== ideR (Iron-dependent repressor IdeR) in Mycobacterium tuberculosis ==

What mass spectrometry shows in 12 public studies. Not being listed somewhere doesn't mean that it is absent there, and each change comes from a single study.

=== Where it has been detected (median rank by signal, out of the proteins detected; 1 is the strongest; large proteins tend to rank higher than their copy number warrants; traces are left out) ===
- cultured cells — #270 of 2000 (11 studies, middle half 210 to 400)

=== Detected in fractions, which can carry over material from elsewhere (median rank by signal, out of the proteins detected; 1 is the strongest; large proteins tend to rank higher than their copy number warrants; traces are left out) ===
- cultured cells, culture medium — #100 of 760 (2 studies, 78 to 120)

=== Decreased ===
- culture filtrate of Mycobacterium tuberculosis clinical isolate S169 cultures | acid stress pH 4.5 vs pH 6.5 | 13× (n=3)